Saccharomyces cerevisiae Carbamoyl phosphate synthase arginine-specific small chain (CPA1)

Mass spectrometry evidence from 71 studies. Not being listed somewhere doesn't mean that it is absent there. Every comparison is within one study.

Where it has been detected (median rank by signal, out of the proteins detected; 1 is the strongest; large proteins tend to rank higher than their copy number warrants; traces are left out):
  cultured cells: no. 780 of 3300 (63 studies, middle half 460 to 1300)

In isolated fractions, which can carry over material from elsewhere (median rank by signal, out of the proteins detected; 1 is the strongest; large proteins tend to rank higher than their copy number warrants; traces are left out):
  cultured cells, cytosol: no. 220 of 2600 (1 study)
  cultured cells, ribosomes: no. 370 of 1900 (1 study)
  cultured cells, soluble fraction: no. 400 of 2200 (2 studies, 250 to 550)
  cultured cells, 24,000 g pellet: no. 620 of 3400 (1 study)
  cultured cells, 12,000 g pellet: no. 640 of 3600 (1 study)
  cultured cells, nucleus: no. 680 of 3300 (1 study)
  cultured cells, 3,000 g pellet: no. 760 of 3900 (1 study)
  cultured cells, 1,000 g pellet: no. 810 of 3900 (1 study)
  cultured cells, 6,000 g pellet: no. 880 of 4000 (1 study)

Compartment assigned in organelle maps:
  cytosol: yeast cells

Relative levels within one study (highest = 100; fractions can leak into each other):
  fractions of cultured cells: whole 100, crude membranes 26, carbonate-washed membranes 25, ER membranes, Rtn1 immunoisolation 18
  fractions of cultured cells: cytosol 100, 3,000 g pellet 27, 1,000 g pellet 23, 12,000 g pellet 21, down to 78,000 g pellet 7

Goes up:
  two-compartment scale-down system with glucose gradients vs single well-mixed chemostat [glucose-limited chemostat cultures of Saccharomyces cerevisiae CEN.PK113-7D]: 1.6x (n=18)
  42 °C for 60 min vs 25 °C, wild type [Saccharomyces cerevisiae cells]: 2.1x (n=3)
  Hsf1 depletion with Msn2/Msn4 deletion vs wild type, at 37 °C for 60 min [Saccharomyces cerevisiae cells]: 3x (n=3)
  42 °C for 30 min vs 25 °C, Hsf1-depleted Msn2/4-deleted cells [Saccharomyces cerevisiae anchor-away strain cells]: 1.8x (n=3)
  30 min recovery vs YPE growth, wild type [Saccharomyces cerevisiae cells]: 8.9x (n=3)
  2 h recovery vs YPE growth, wild type [Saccharomyces cerevisiae cells]: 6.5x (n=3)
  UPF3 deletion vs wild type [Saccharomyces cerevisiae cells]: 3.6x (n=4)
  pho81 deletion vs wild type, both under phosphate starvation [Saccharomyces cerevisiae W303-derived yeast cells]: 2.1x (n=3)
  atg13 pho81 double deletion vs wild type, both under phosphate starvation [Saccharomyces cerevisiae W303-derived yeast cells]: 2.1x (n=3)

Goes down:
  tunicamycin (4 h) vs untreated [wild-type Saccharomyces cerevisiae cells grown in SCD medium]: 8.4x (n=4)
  tunicamycin (4 h) vs untreated, in rpn4 deletion cells [wild-type Saccharomyces cerevisiae cells grown in SCD medium]: 5.3x (n=4)
  NatA catalytic subunit (naa10) knockout vs wild type, both in synthetic complete medium at 30 °C [BY4741 yeast cells]: 1.8x (n=4)
  replicatively aged vs young cells, both under caloric restriction [whole-cell extracts of Saccharomyces cerevisiae cells sorted by replicative age]: 5x (n=3)
  0.45 mM H2O2 (15 min) vs untreated, monosome fraction [sucrose gradient fractions of formaldehyde-crosslinked cytoplasmic extracts from Saccharomyces cerevisiae BY4741 cells]: 3.7x (n=4)
  10 mM 3-AT (15 min) vs untreated, monosome fraction [sucrose gradient fractions of formaldehyde-crosslinked cytoplasmic extracts from Saccharomyces cerevisiae BY4741 cells]: 4.8x (n=4)
  spe1 deletion vs wild type, both under 6 h nitrogen starvation [Saccharomyces cerevisiae BY4741 yeast cells]: 2x (n=4)
  2 h glycerol at 37°C vs glucose, wild type [Saccharomyces cerevisiae BY4741 cells]: 2.3x (n=4)
  8 mM DTT (2 h) vs untreated [whole-cell homogenate of Saccharomyces cerevisiae (strain SSY122) cells grown in SCD medium]: 3.1x (n=3)
  2 ug/ml tunicamycin (3 h) vs untreated [whole-cell homogenate of Saccharomyces cerevisiae (strain SSY122) cells grown in SCD medium]: 7.1x (n=3)
  ethanol vs glucose as carbon source, wild type [Saccharomyces cerevisiae cells]: 8.7x (n=4)
  oleate vs glucose as carbon source [whole cells of Saccharomyces cerevisiae strain BY4741]: quantified only in glucose (n=4)
  glucose starvation in SC medium for 20 h vs exponential growth in glucose medium [haploid Saccharomyces cerevisiae cells grown in SCD medium]: 1.7x (n=4)
  prior heat shock vs no heat shock, 1 h glucose starvation [haploid Saccharomyces cerevisiae cells grown in SCD medium]: 1.8x (n=4)
  prior heat shock vs no heat shock, 20 h glucose starvation [haploid Saccharomyces cerevisiae cells grown in SCD medium]: 3.8x (n=4)

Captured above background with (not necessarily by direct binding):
  microcystin-LR beads (rapamycin-treated cells) vs empty beads [pull-downs from Saccharomyces cerevisiae cell lysates]: 2.3x (n=3)
  microcystin-LR beads (exponentially growing cells) vs empty beads [pull-downs from Saccharomyces cerevisiae cell lysates]: 3.5x (n=3)

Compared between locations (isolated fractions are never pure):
  pellet vs supernatant fraction, unstressed [high-speed sedimentation fractions of cross-linked lysate of Saccharomyces cerevisiae cells expressing Myc-tagged Tpk3]: 5.7x lower (n=3)
  Elo3-isolated ER membranes vs whole cell lysate [Saccharomyces cerevisiae cells expressing Elo3 bait grown in SCD complete medium]: 1.8x lower (n=3)
  Rtn1-isolated ER membranes vs whole cell lysate [Saccharomyces cerevisiae cells expressing Rtn1 bait grown in SCD complete medium]: 1.5x lower (n=3)

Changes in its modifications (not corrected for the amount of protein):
  S390 phosphorylation (P07258): nitrogen starvation vs exponential growth, wild type [Saccharomyces cerevisiae wild-type cells grown in synthetic dextrose complete medium]: 1.7x higher (n=6)